Endoplasmic reticulum chaperone BIP (PF3D7_0917900) in Plasmodium falciparum

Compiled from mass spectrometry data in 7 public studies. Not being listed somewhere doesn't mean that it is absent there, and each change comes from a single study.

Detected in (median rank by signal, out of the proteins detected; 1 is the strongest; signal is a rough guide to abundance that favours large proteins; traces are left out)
asexual blood stage (Plasmodium falciparum with Homo sapiens) — rank 12 of 5900 (1 study)
stage V gametocytes — rank 12 of 2300 (1 study)
gametocytes — rank 19 of 4300 (1 study)
cultured cells (Plasmodium falciparum with Homo sapiens) — rank 21 of 2500 (1 study)
cultured cells — rank 38 of 3800 (2 studies, 25 to 52)

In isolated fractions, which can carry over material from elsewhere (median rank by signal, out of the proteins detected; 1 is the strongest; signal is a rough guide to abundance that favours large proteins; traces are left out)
gametocytes, 45-60% sucrose fraction — rank 2 of 1700 (1 study)
gametocytes, 35-45% sucrose fraction — rank 2 of 1700 (1 study)
gametocytes, 25-35% sucrose fraction — rank 8 of 1600 (1 study)

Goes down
GID2 knockout vs wild type — Plasmodium falciparum parasites in cultured human red blood cells, whole cell lysate — 1.5× (n=5)

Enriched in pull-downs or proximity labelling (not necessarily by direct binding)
HA-tagged CyRPA pull-down vs untagged control, no crosslinker — anti-HA immunoprecipitates from saponin-lysed Plasmodium falciparum 3D7 schizonts grown in human erythrocytes — 3.9× (n=3)
HA-tagged CyRPA pull-down vs untagged control, both DSP crosslinked — anti-HA immunoprecipitates from saponin-lysed Plasmodium falciparum 3D7 schizonts grown in human erythrocytes — 5.9× (n=3)
HA-tagged PfRh5 pull-down vs untagged control, both DSP crosslinked — anti-HA immunoprecipitates from saponin-lysed Plasmodium falciparum 3D7 schizonts grown in human erythrocytes — 9× (n=3)